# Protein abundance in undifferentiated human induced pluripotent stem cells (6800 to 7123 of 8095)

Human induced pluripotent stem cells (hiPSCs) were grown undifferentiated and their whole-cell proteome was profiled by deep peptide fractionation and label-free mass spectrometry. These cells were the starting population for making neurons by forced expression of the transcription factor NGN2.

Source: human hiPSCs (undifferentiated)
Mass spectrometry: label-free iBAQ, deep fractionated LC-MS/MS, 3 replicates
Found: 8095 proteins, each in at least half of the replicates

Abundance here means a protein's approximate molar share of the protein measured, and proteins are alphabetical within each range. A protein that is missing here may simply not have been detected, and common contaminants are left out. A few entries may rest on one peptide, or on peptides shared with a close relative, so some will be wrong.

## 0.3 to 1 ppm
ABCD1 [P33897]
ABCD2 [Q9UBJ2]
ACAD11 [Q709F0]
ACADS [P16219]
ACP6 [Q9NPH0]
ACSL6 [Q9UKU0]
ACVR2A [P27037]
ADCK1 [Q86TW2]
ADGRG2 [Q8IZP9]
AGMAT [Q9BSE5]
AIRIM [Q9NX04]
ALKBH1 [Q13686]
AMER2 [Q8N7J2]
ANGPTL4 [Q9BY76]
AP4B1 [Q9Y6B7]
AP4E1 [Q9UPM8]
AP4S1 [Q9Y587]
AP5M1 [Q9H0R1]
APBA3 [O96018]
APLP1 [P51693]
APOBEC3B [Q9UH17]
ARFRP1 [Q13795]
ARHGEF17 [Q96PE2]
ARHGEF35 [A5YM69]
ASB3 [Q9Y575]
ATG14 [Q6ZNE5]
ATP6V1G2 [O95670]
B2M [P61769]
BAG1 [Q99933]
BCAP29 [Q9UHQ4]
BCL7C [Q8WUZ0]
BMERB1 [Q96MC5]
BOLA1 [Q9Y3E2]
BRMS1L [Q5PSV4]
BRPF1 [P55201]
C2orf76 [Q3KRA6]
C7orf25 [Q9BPX7]
C8orf88 [P0DMB2]
CA1 [P00915]
CADM2 [Q8N3J6]
CADPS2 [Q86UW7]
CAMK1 [Q14012]
CBR4 [Q8N4T8]
CCDC85B [Q15834]
CCND2 [P30279]
CDC42BPG [Q6DT37]
CDK5RAP1 [Q96SZ6]
CDKL5 [O76039]
CENPS [Q8N2Z9]
CENPT [Q96BT3]
CENPVL3 [A0A0U1RRI6]
CEP20 [Q96NB1]
CFAP36 [Q96G28]
CHAC2 [Q8WUX2]
CHD6 [Q8TD26]
CHST6 [Q9GZX3]
CHST7 [Q9NS84]
CLEC16A [Q2KHT3]
CLMP [Q9H6B4]
CLN6 [Q9NWW5]
COCH [O43405]
COMMD10 [Q9Y6G5]
COMMD3 [Q9UBI1]
CPLX2 [Q6PUV4]
CPT1C [Q8TCG5]
CRADD [P78560]
CRTC3 [Q6UUV7]
CSNK1G1 [Q9HCP0]
CSTPP1 [Q9H6J7]
CYB5R4 [Q7L1T6]
CYSTM1 [Q9H1C7]
DEPDC1B [Q8WUY9]
DEPDC5 [O75140]
DGKA [P23743]
DIS3L [Q8TF46]
DISP2 [A7MBM2]
DKK3 [Q9UBP4]
DMD [P11532]
DNAJB4 [Q9UDY4]
DNALI1 [O14645]
DOCK9 [Q9BZ29]
DONSON [Q9NYP3]
DPEP1 [P16444]
DPP8 [Q6V1X1]
EAPP [Q56P03]
EFNB2 [P52799]
EGFLAM [Q63HQ2]
EGFR [P00533]
EME1 [Q96AY2]
EML2 [O95834]
EML3 [Q32P44]
ENGASE [Q8NFI3]
ENTPD5 [O75356]
EPC2 [Q52LR7]
ERCC4 [Q92889]
ERRFI1 [Q9UJM3]
ESCO2 [Q56NI9]
EXO1 [Q9UQ84]
EXOC6 [Q8TAG9]
EYA2 [O00167]
FAM110A [Q9BQ89]
FAM131B [Q86XD5]
FAM168A [Q92567]
FAM185A [Q8N0U4]
FAM193B [Q96PV7]
FAM83H [Q6ZRV2]
FBRSL1 [Q9HCM7]
FBXL4 [Q9UKA2]
FGD5 [Q6ZNL6]
FMN2 [Q9NZ56]
FRZB [Q92765]
GALK2 [Q01415]
GALNT3 [Q14435]
GATD1 [Q8NB37]
GFOD1 [Q9NXC2]
GLI2 [P10070]
GON7 [Q9BXV9]
GSTM1 [P09488]
GSTT2 [P0CG29]
GTF3C6 [Q969F1]
HEXIM2 [Q96MH2]
HJURP [Q8NCD3]
HS3ST3A1 [Q9Y663]
HSPBAP1 [Q96EW2]
IBTK [Q9P2D0]
ICE1 [Q9Y2F5]
IFRD2 [Q12894]
IFT52 [Q9Y366]
ING3 [Q9NXR8]
INHBE [P58166]
IRF1 [P10914]
ITPKC [Q96DU7]
ITSN2 [Q9NZM3]
JAG1 [P78504]
JRK [O75564]
KLHL18 [O94889]
KLRG2 [A4D1S0]
LBH [Q53QV2]
LFNG [Q8NES3]
LIPT1 [Q9Y234]
LNPEP [Q9UIQ6]
LPIN1 [Q14693]
LRP6 [O75581]
LRRTM1 [Q86UE6]
LUM [P51884]
LYST [Q99698]
MAD2L1BP [Q15013]
MAN1C1 [Q9NR34]
MAN2C1 [Q9NTJ4]
MAOB [P27338]
MAPDA [Q6DHV7]
MAPK12 [P53778]
MAPK6 [Q16659]
MAPKAP1 [Q9BPZ7]
MAPKAPK3 [Q16644]
MAPKAPK5 [Q8IW41]
MARK4 [Q96L34]
MAST2 [Q6P0Q8]
MCF2L [O15068]
MCM10 [Q7L590]
MED25 [Q71SY5]
MED30 [Q96HR3]
MICU3 [Q86XE3]
MITD1 [Q8WV92]
MKRN1 [Q9UHC7]
MLF1 [P58340]
MOB3A [Q96BX8]
MPC2 [O95563]
MRC2 [Q9UBG0]
MRPL57 [Q9BQC6]
MSRA [Q9UJ68]
MTBP [Q96DY7]
MTM1 [Q13496]
MTRF1L [Q9UGC7]
MYT1 [Q01538]
NAA40 [Q86UY6]
NDUFAF6 [Q330K2]
NECTIN3 [Q9NQS3]
NET1 [Q7Z628]
NEXN [Q0ZGT2]
NMT2 [O60551]
NOCT [Q9UK39]
NOL4L [Q96MY1]
NPR2 [P20594]
NPRL3 [Q12980]
NR2F2 [P24468]
NRG1 [Q02297]
NUDT14 [O95848]
PACC1 [Q9H813]
PACS2 [Q86VP3]
PARP14 [Q460N5]
PCBD2 [Q9H0N5]
PCDH19 [Q8TAB3]
PCDH8 [O95206]
PCDHA4 [Q9UN74]
PCDHGC3 [Q9UN70]
PELI1 [Q96FA3]
PELI2 [Q9HAT8]
PHACTR1 [Q9C0D0]
PHF20 [Q9BVI0]
PHYKPL [Q8IUZ5]
PKNOX1 [P55347]
PLCG2 [P16885]
PLEKHF1 [Q96S99]
PLXNC1 [O60486]
PMEL [P40967]
PPIC [P45877]
PPM1L [Q5SGD2]
PREX2 [Q70Z35]
PRKCB [P05771]
PRKCG [P05129]
PRKD3 [O94806]
PRNP [P04156]
PRPF18 [Q99633]
PTPRD [P23468]
PTS [Q03393]
PUSL1 [Q8N0Z8]
PWWP3A [Q2TAK8]
RAB11FIP4 [Q86YS3]
RAB30 [Q15771]
RAB32 [Q13637]
RAB4B [P61018]
RAD54L [Q92698]
RALYL [Q86SE5]
RAPGEF4 [Q8WZA2]
RELL1 [Q8IUW5]
RHBDD3 [Q9Y3P4]
RLF [Q13129]
RNF115 [Q9Y4L5]
RNF121 [Q9H920]
RNF170 [Q96K19]
RPS6KC1 [Q96S38]
RRN3 [Q9NYV6]
RSAD1 [Q9HA92]
RTTN [Q86VV8]
RUSF1 [Q96GQ5]
S100A16 [Q96FQ6]
SBK1 [Q52WX2]
SCYL3 [Q8IZE3]
SDC2 [P34741]
SEC22A [Q96IW7]
SENP2 [Q9HC62]
SERAC1 [Q96JX3]
SERF2 [P84101]
SERINC5 [Q86VE9]
SHROOM3 [Q8TF72]
SIDT2 [Q8NBJ9]
SLC15A4 [Q8N697]
SLC18A3 [Q16572]
SLC23A2 [Q9UGH3]
SLC27A1 [Q6PCB7]
SLC30A6 [Q6NXT4]
SLC35B1 [P78383]
SLC43A3 [Q8NBI5]
SLC8A3 [P57103]
SMURF2 [Q9HAU4]
SOWAHC [Q53LP3]
SOX13 [Q9UN79]
SPOCK1 [Q08629]
SSH2 [Q76I76]
ST14 [Q9Y5Y6]
ST6GALNAC3 [Q8NDV1]
STAMBPL1 [Q96FJ0]
STK35 [Q8TDR2]
SULF1 [Q8IWU6]
SULT4A1 [Q9BR01]
SUPT20H [Q8NEM7]
SVBP [Q8N300]
SYT3 [Q9BQG1]
TADA2B [Q86TJ2]
TAF2 [Q6P1X5]
TBC1D10A [Q9BXI6]
TCTN3 [Q6NUS6]
TEAD1 [P28347]
TEX30 [Q5JUR7]
THBS2 [P35442]
TLE4 [Q04727]
TMEM104 [Q8NE00]
TMEM132E [Q6IEE7]
TMEM192 [Q8IY95]
TMEM94 [Q12767]
TNFRSF21 [O75509]
TNRC6C [Q9HCJ0]
TOMM40L [Q969M1]
TOR3A [Q9H497]
TP53 [P04637]
TPGS1 [Q6ZTW0]
TPRG1L [Q5T0D9]
TPST2 [O60704]
TRDMT1 [O14717]
TRIM22 [Q8IYM9]
TRIM59 [Q8IWR1]
TRIM67 [Q6ZTA4]
TTC17 [Q96AE7]
UAP1L1 [Q3KQV9]
UBXN2B [Q14CS0]
ULK3 [Q6PHR2]
UPRT [Q96BW1]
USP9Y [O00507]
UVRAG [Q9P2Y5]
VAMP1 [P23763]
VASH1 [Q7L8A9]
VAV3 [Q9UKW4]
VCAM1 [P19320]
WDR20 [Q8TBZ3]
WDR81 [Q562E7]
WIPI1 [Q5MNZ9]
XYLT1 [Q86Y38]
ZBTB11 [O95625]
ZBTB12 [Q9Y330]
ZBTB3 [Q9H5J0]
ZC3H10 [Q96K80]
ZCRB1 [Q8TBF4]
ZFHX2 [Q9C0A1]
ZFP36L2 [P47974]
ZFP64 [Q9NTW7]
ZFX [P17010]
ZNF250 [P15622]
ZNF548 [Q8NEK5]
ZNF589 [Q86UQ0]
ZNF670 [Q9BS34]
ZNF689 [Q96CS4]
ZSCAN18 [Q8TBC5]
ZSCAN25 [Q6NSZ9]